Title: UTP

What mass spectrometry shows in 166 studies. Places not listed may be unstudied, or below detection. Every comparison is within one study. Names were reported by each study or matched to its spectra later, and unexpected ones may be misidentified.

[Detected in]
• infected red blood cells (Plasmodium falciparum with Homo sapiens) | 12 studies
• liver (Mus musculus) | 9 studies
• K562 cells (Homo sapiens) | 6 studies
• kidney (Mus musculus) | 5 studies
• gastrocnemius muscle (Mus musculus) | 4 studies
• blood plasma (Mus musculus) | 3 studies
• bone marrow-derived macrophages (Mus musculus) | 3 studies
• cultured cells (Saccharomyces cerevisiae) | 3 studies
• larva (Danio rerio) | 2 studies
• cultured cells (Enterococcus faecalis) | 2 studies
• cultured cells (Escherichia coli) | 2 studies
• pancreas (Homo sapiens) | 2 studies
• skeletal muscle (Homo sapiens) | 2 studies
• U2OS cells (Homo sapiens) | 2 studies
• A375 cells (Homo sapiens) | 2 studies
• HEK293 cells (Homo sapiens) | 2 studies
• SEM cells (Homo sapiens) | 2 studies
• skeletal muscle (Mus musculus) | 2 studies
• quadriceps muscle (Mus musculus) | 2 studies
• macrophages (Mus musculus) | 2 studies
• lung (Mus musculus) | 2 studies
• heart (Mus musculus) | 2 studies
• spleen (Mus musculus) | 2 studies
• liver (Rattus norvegicus) | 2 studies
• right ventricle (Rattus norvegicus) | 2 studies
• lung (Rattus norvegicus) | 2 studies
• whole animal (Caenorhabditis elegans) | 1 study
• L1 larva (Caenorhabditis elegans) | 1 study
• CHO cells (Cricetulus griseus) | 1 study
• embryo (Danio rerio) | 1 study
• liver (Danio rerio) | 1 study
• liver (Homo sapiens) | 1 study
• iPSC-derived neurons (Homo sapiens) | 1 study
• MCF-7 cells (Homo sapiens) | 1 study
• HTR-8/SVneo cells (Homo sapiens) | 1 study
• fibroblasts (Homo sapiens) | 1 study
• NCI/ADR-RES cells (Homo sapiens) | 1 study
• HT-1080 cells (Homo sapiens) | 1 study
• HK-2 cells (Homo sapiens) | 1 study
• 786-O cells (Homo sapiens) | 1 study
• 786-M1A cells (Homo sapiens) | 1 study
• 786-M2A cells (Homo sapiens) | 1 study
• HOG cells (Homo sapiens) | 1 study
• MOLM-13 cells (Homo sapiens) | 1 study
• midbrain organoids (Homo sapiens) | 1 study
• neutrophils (Homo sapiens) | 1 study
• fallopian tube epithelial cells (Homo sapiens) | 1 study
• UOK262 cells (Homo sapiens) | 1 study
• left ventricle (Homo sapiens) | 1 study
• ICC21 cells (Homo sapiens) | 1 study
• prostate tumor xenograft (Homo sapiens with Mus musculus) | 1 study
• multiple myeloma cells (Homo sapiens) | 1 study
• peripheral blood mononuclear cells (Homo sapiens) | 1 study
• KURAMOCHI cells (Homo sapiens) | 1 study
• xenograft tumor (Homo sapiens with Mus musculus) | 1 study
• cortical organoids (Homo sapiens) | 1 study
• glioblastoma cells (Homo sapiens) | 1 study
• JHOC-5 cells (Homo sapiens) | 1 study
• skin-derived cells (Homo sapiens) | 1 study
• BT-474 cells (Homo sapiens) | 1 study
• pulmonary artery smooth muscle cells (Homo sapiens) | 1 study
• MDA-MB-453 cells (Homo sapiens) | 1 study
• lymphoblastoid cells (Homo sapiens) | 1 study
• iPSC-derived cardiomyocytes (Homo sapiens) | 1 study
• MIA PaCa-2 cells (Homo sapiens) | 1 study
• CAR-T cells (Homo sapiens) | 1 study
• blood (Homo sapiens) | 1 study
• CAL-51 cells (Homo sapiens) | 1 study
• platelets (Homo sapiens) | 1 study
• A375-VR cells (Homo sapiens) | 1 study
• MDA-MB-231 cells (Homo sapiens) | 1 study
• IMR-90 cells (Homo sapiens) | 1 study
• A549 cells (Homo sapiens) | 1 study
• H1299 cells (Homo sapiens) | 1 study
• HEK293T cells (Homo sapiens) | 1 study
• A-498 cells (Homo sapiens) | 1 study
• UMRC-2 cells (Homo sapiens) | 1 study
• UMRC-6 cells (Homo sapiens) | 1 study
• clear cell renal cell carcinoma (Homo sapiens) | 1 study
• kidney (Homo sapiens) | 1 study
• cerebral cortex (Homo sapiens) | 1 study
• lymphoblastoid cell lines (Homo sapiens) | 1 study
• neural progenitor cells (Homo sapiens) | 1 study
• iPSC-derived forebrain neurons (Homo sapiens) | 1 study
• iPSC-derived forebrain excitatory neurons (Homo sapiens) | 1 study
• 143B cells (Homo sapiens) | 1 study
• 143B cells (Homo sapiens with Saccharomyces cerevisiae) | 1 study
• NALM-6 cells (Homo sapiens) | 1 study
• REH cells (Homo sapiens) | 1 study
• MDS-L cells (Homo sapiens) | 1 study
• SEM cells from CNS (Homo sapiens) | 1 study
• glioma stem cells (Homo sapiens) | 1 study
• liver (Macaca fascicularis) | 1 study
• blood serum (Macaca fascicularis) | 1 study
• hepatic portal vein serum (Macaca fascicularis) | 1 study
• RAW264.7 cells (Mus musculus) | 1 study
• RAW264.7 cells (Mus musculus with murine norovirus 1) | 1 study
• bone marrow (Mus musculus) | 1 study
• C2C12 myoblasts (Mus musculus) | 1 study
• soft tissue sarcoma (Mus musculus) | 1 study
• intestinal organoids (Mus musculus) | 1 study
• podocytes (Mus musculus) | 1 study
• brown adipose tissue (Mus musculus) | 1 study
• CD4+ T cells (Mus musculus) | 1 study
• macrophages (Mus musculus with Homo sapiens) | 1 study
• peritoneal macrophages (Mus musculus) | 1 study
• peritoneal macrophages (Mus musculus with Homo sapiens) | 1 study
• stress erythroid progenitors (Mus musculus) | 1 study
• red blood cells (Mus musculus) | 1 study
• duodenum (Mus musculus) | 1 study
• brain (Mus musculus) | 1 study
• colon (Mus musculus) | 1 study
• skeletal muscle (tibialis anterior) (Mus musculus) | 1 study
• skeletal muscle (upper arm) (Mus musculus) | 1 study
• 4T1 cells (Mus musculus) | 1 study
• hematopoietic stem and progenitor cells (Mus musculus) | 1 study
• kidney epithelial cells (Mus musculus) | 1 study
• cerebral cortex (Mus musculus) | 1 study
• tumor-associated myeloid cells (Mus musculus) | 1 study
• eye organoids (Mus musculus) | 1 study
• choroid plexus (Mus musculus) | 1 study
• peripheral blood mononuclear cells (Mus musculus) | 1 study
• dorsal root ganglion (Mus musculus) | 1 study
• KPC FC1245 cells (Mus musculus) | 1 study
• Panc02 cells (Mus musculus) | 1 study
• fetal brain (Mus musculus) | 1 study
• fetal heart (Mus musculus) | 1 study
• placenta (Mus musculus) | 1 study
• retina (Mus musculus) | 1 study
• HY19636 cells (Mus musculus) | 1 study
• MEL cells (Mus musculus) | 1 study
• erythroid progenitor cells (Mus musculus) | 1 study
• cecum (Mus musculus) | 1 study
• small intestine (Mus musculus) | 1 study
• CAR-T cells (Mus musculus) | 1 study
• pancreas (Mus musculus) | 1 study
• thymus (Mus musculus) | 1 study
• bladder (Mus musculus) | 1 study
• microglia (Mus musculus) | 1 study
• extensor digitorum longus muscle (Mus musculus) | 1 study
• soleus muscle (Mus musculus) | 1 study
• cerebrospinal fluid (Mus musculus) | 1 study
• lung tumor-derived cell lines (Mus musculus) | 1 study
• 3T3-L1 cells (Mus musculus) | 1 study
• astrocytes (Mus musculus) | 1 study
• small cell lung cancer cells (Mus musculus) | 1 study
• T cells (Mus musculus) | 1 study
• CD8+ T cells (Mus musculus) | 1 study
• cortex (Mus musculus) | 1 study
• hippocampus (Mus musculus) | 1 study
• skeletal muscle (Oryctolagus cuniculus) | 1 study
• infected red blood cells (Plasmodium falciparum) | 1 study
• cultured cells (Porphyromonas gingivalis) | 1 study
• renal medulla (Rattus norvegicus) | 1 study
• gastrocnemius muscle (Rattus norvegicus) | 1 study
• heart (Rattus norvegicus) | 1 study
• white adipose tissue (Rattus norvegicus) | 1 study
• hippocampus (Rattus norvegicus) | 1 study
• kidney (Rattus norvegicus) | 1 study
• brown adipose tissue (Rattus norvegicus) | 1 study
• cerebral cortex (Rattus norvegicus) | 1 study
• right atrium (Rattus norvegicus) | 1 study
• adult female worms (Schistosoma mansoni) | 1 study
• cultured cells (Synechococcus elongatus) | 1 study
• cultured cells (Trypanosoma brucei brucei) | 1 study
• cecal contents (microbial community with Mus musculus) | 1 study

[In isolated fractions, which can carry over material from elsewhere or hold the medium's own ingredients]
• cardiac fibroblasts, culture medium (Homo sapiens) | 1 study

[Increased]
• IL-1α plus S3QEL1.2 vs IL-1α alone, in primary astrocytes cultured from cortex and hippocampus of postnatal wild-type mice: 1.6x (n=4)
• IL-4 (20 ng/ml, 16 h) vs untreated, in wild-type, in bone marrow-derived macrophages from C57BL/6J mice: 1.6x (n=4)
• MCJ knockout vs wild type, in CD19-BBz CAR-T CD8 cells expanded in culture with IL-2 from mice: 3.1x (n=4)
• serine-free vs serine-replete medium, in GOT1 knockout cells, in activated CD8+ T cells from mouse spleen and lymph nodes, cultured in vitro: 1.6x (n=3)
• GOT1 knockout vs wild type, in serine-free medium, in activated CD8+ T cells from mouse spleen and lymph nodes, cultured in vitro: 1.8x (n=3)
• post-stroke depression model vs sham operation, in brain cortex of rats: 2.1x (n=6)
• 2 h methionine removal vs 0 h (methionine-supplemented), in met6 knockout Saccharomyces cerevisiae CEN.PK cells: 2.8x (n=3)
• 2 h after SAM withdrawal vs 0 h, in SAM1 SAM2 double-knockout Saccharomyces cerevisiae cells (CEN.PK): 4.3x (n=3)
• 6 h after SAM withdrawal vs 0 h, in SAM1 SAM2 double-knockout Saccharomyces cerevisiae cells (CEN.PK): 6.1x (n=3)
• 24-month-old vs 3-month-old, in liver of male C57BL/6NCrl mice: 1.8x (n=7)
• GalNAc-siChREBP vs GalNAc-siCtrl, in liver of male obese-prone CD Sprague Dawley rats fed a high-fat/high-sucrose diet: 2.4x (n=4)
• hyperoxia (>95% O2) vs room air, saline-treated, in lungs of adult female C3H/HeN mice: 2.7x (n=3)
• 100 nM vs 2000 nM folic acid, both with vehicle, in mouse erythroleukemia (MEL) cells: 1.6x (n=4)
• BCS plus copper chloride vs BCS alone, in human NALM6 leukemia cells: 5.4x (n=3)
• BCS with CuCl2 rescue vs BCS alone, in human SEM leukemia cells: 9x (n=3)
• AOX overexpression vs RFP, both treated with 50 uM BCS, in human SEM leukemia cells overexpressing AOX vs human SEM leukemia cells expressing RFP: 2.3x (n=3)
• pyruvate and uridine supplementation vs none, both with 50 uM BCS, in human SEM leukemia cells: 2.6x (n=3)
• pyruvate and uridine vs vehicle, in human SEM leukemia cells: 1.9x (n=3)
• BCS with inosine and uridine vs BCS alone, in human SEM leukemia cells: 2.7x (n=3)
• inosine and uridine vs vehicle, in human SEM leukemia cells: 1.8x (n=3)
• 6-mercaptopurine (24 h) vs none, both with BCS, in human SEM B-cell acute lymphoblastic leukemia cells: 1.6x (n=3)
• AP20187 24 h vs vehicle, ATF4 knockout, in human U2OS osteosarcoma cells with AP20187-dimerizable PERK: 1.7x (n=3)

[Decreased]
• antimycin and myxothiazol (24 h) vs ethanol vehicle, in wild-type cells, in human 143B osteosarcoma cells: 7.8x (n=3)
• MDI differentiation day 8 vs undifferentiated, in mouse 3T3-L1 cells: 3.1x (n=3)
• vemurafenib-resistant vs parental, in human A375 melanoma cells: 2.4x (n=4)
• LPS priming and ATP stimulation vs untreated, in bone marrow-derived macrophages from mice, cultured with L929-conditioned medium: 1.9x (n=4)
• 5 uM Fasnall vs untreated, in human BT-474 breast cancer cells (intracellular metabolites): 3.6x (n=3)
• 40 uM Fasnall vs untreated, in human BT-474 breast cancer cells (intracellular metabolites): 23x (n=3)
• G6pd knockout vs G6pd control, in activated splenic naive CD8+ T cells from male C57BL/6J mice, cultured with anti-CD3, anti-CD28 and IL-2 for 24 h: 110x (n=3)
• Pgd knockout vs Pgd flox/flox control, in activated splenic CD8+ T cells from mice, cultured 24 h with anti-CD3, anti-CD28 and IL-2: 2.9x (n=3)
• MIPS15 (1 µM, 5 h) vs DMSO, in cultured bloodstream-form Trypanosoma brucei brucei strain 427 cells: 1.7x (n=4)
• codY mutant vs wild type, 6 h, in Staphylococcus aureus UAMS-1 cells grown in TSB with 14 mM glucose: 1.6x (n=3)
• BAY 2402234 vs DMSO, in empty-vector cells, in human HOG oligodendroglioma cells expressing empty vector: 23x (n=8)
• BAY 2402234 vs DMSO, in IDH1 R132H cells, in human HOG oligodendroglioma cells expressing IDH1 R132H: 17x (n=8)
• ML162 (10 µM, 2 h) vs DMSO, in human HT1080 cells: 1.6x (n=3)
• ML210 (10 µM, 2 h) vs DMSO, in human HT1080 cells: 1.5x (n=3)
• RSL3 (10 µM, 2 h) vs DMSO, in human HT1080 cells: 1.8x (n=3)
• atovaquone (10x IC50, 2.5 h) vs untreated, in MACS-purified trophozoite-stage Plasmodium falciparum-infected red blood cells from culture: 3.7x (n=3)
• CK-2-68 (10x IC50, 2.5 h) vs untreated, in MACS-purified trophozoite-stage Plasmodium falciparum-infected red blood cells from culture: 3.7x (n=3)
• atovaquone (10x IC50, 2.5 h) vs untreated, in MACS-purified trophozoite-stage Plasmodium falciparum 3D7-infected human red blood cells: 3x (n=3)
• atovaquone (10x IC50, 2.5 h) vs no drug, in magnetically purified Plasmodium falciparum 3D7-infected red blood cells: 2.5x (n=3)
• atovaquone (10x IC50, 2.5 h) vs no drug, in MACS-purified trophozoite-stage Plasmodium falciparum 3D7 infected red blood cells: 2.2x (n=3)
• 10 mM fructose (24 h) vs control, in mouse intestinal organoids cultured in IntestiCult medium: 1.7x (n=3)
• PGM1 deficiency vs wild type, in human iPSC-derived cardiomyocytes: 2.5x (n=3)
• FDX2 loss (doxycycline withdrawal for 5 days) vs FDX2 expressed (with doxycycline), in human JHOC5 ovarian cancer cells with doxycycline-inducible FDX2 knockout: 2.1x (n=4)
• inosine vs vehicle, in 2,000 nM folic acid, in human K562 cells: 1.6x (n=3)
• inosine vs vehicle, in 100 nM folic acid, in human K562 cells: 2.4x (n=3)
• Fh1 knockout vs Fh1 floxed, both with Cas9 only, in Fh1 floxed mouse kidney epithelial cells expressing Cas9: 2.4x (n=3)
• Fh1 knockout vs Fh1 floxed, both with Cas9 only, in Fh1 floxed mouse kidney epithelial cells expressing Cas9: 2x (n=3)
• CID661578 (10 µM, 24 h) vs DMSO, in whole 5 dpf zebrafish larvae (pools of 10): 1.6x (n=6)
• inosine vs vehicle, both in 2,000 nM folic acid, in mouse erythroleukemia (MEL) cells: 2.8x (n=3)
• inosine vs vehicle, both in 100 nM folic acid, in mouse erythroleukemia (MEL) cells: 2.6x (n=3)
• AICAR (500 nM) vs vehicle, both in 2000 nM folic acid, in mouse erythroleukemia (MEL) cells: 2.3x (n=3)
• BCS vs vehicle, in human NALM6 leukemia cells: 13x (n=3)
• BCS vs vehicle, in human NALM6 leukemia cells: 5.2x (n=3)
• BCS copper chelation (6-8 days) vs vehicle, in human NALM6 B-cell acute lymphoblastic leukemia cells: 5.8x (n=3)
• Tug1 knockdown vs pLKO control, in differentiated mouse podocyte cell line cells: 1.5x (n=3)
• 8 Gy irradiation vs not irradiated, after saline infusion, in red blood cells of mice: 1.9x (n=4)
• 9 Gy irradiation vs not irradiated, after saline infusion, in red blood cells of mice: 3.2x (n=4)
• 10 Gy irradiation vs not irradiated, after saline infusion, in red blood cells of mice: 2.5x (n=4)
• 11 Gy irradiation vs not irradiated, after saline infusion, in red blood cells of mice: 2.7x (n=4)
• BCS vs vehicle, in human SEM leukemia cells: 8x (n=3)
• 50 uM BCS for 14 days vs vehicle, in RFP-expressing cells, in human SEM leukemia cells expressing RFP: 2.7x (n=3)
• BCS vs vehicle, in human SEM leukemia cells: 1.7x (n=3)
• BCS vs vehicle, in human SEM leukemia cells: 1.8x (n=3)
• PLX4720 (8 µM, 24 h) vs DMSO, in human SKMEL5 subclone SC10 melanoma cells (BRAF-mutated, PLX4720-insensitive): 2.9x (n=5)
• ASCL1-high neuroendocrine floaters vs ASCL1-low non-neuroendocrine stickers, in small cell lung cancer cells derived from Rb1/Trp53 floxed (RP) mouse tumours: 2.8x (n=10)
• HbbTh3/+ beta-thalassemia model vs wild type, in spleen of aged C57BL/6 mice: 6x (n=9)
• fasting for 4 hours vs fed ad libitum, in whole Caenorhabditis elegans worms: 3.1x (n=3)
• PLX4720 (8 µM, 24 h) vs DMSO, in human WM88 melanoma cells (BRAF-mutated, PLX4720-sensitive): 3.2x (n=5)

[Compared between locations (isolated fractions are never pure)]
• kidney vs liver, in Mus musculus: 6.1x lower (n=3)
• liver vs kidney, in Mus musculus: quantified only in liver (n=3)